Title: Decorin (A0A480HRF3) in Sus scrofa

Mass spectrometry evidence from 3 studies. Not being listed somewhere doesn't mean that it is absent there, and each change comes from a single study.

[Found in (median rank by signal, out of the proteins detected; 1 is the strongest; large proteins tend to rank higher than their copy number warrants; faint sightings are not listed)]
small intestine submucosa; rank 14 of 1300 (1 study)
vocal fold; rank 69 of 1600 (1 study)
pituitary gland; rank 730 of 6400 (1 study)

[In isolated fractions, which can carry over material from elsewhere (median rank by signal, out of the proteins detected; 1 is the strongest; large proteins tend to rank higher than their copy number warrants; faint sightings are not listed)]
small intestine, extracellular matrix; rank 2 of 700 (1 study)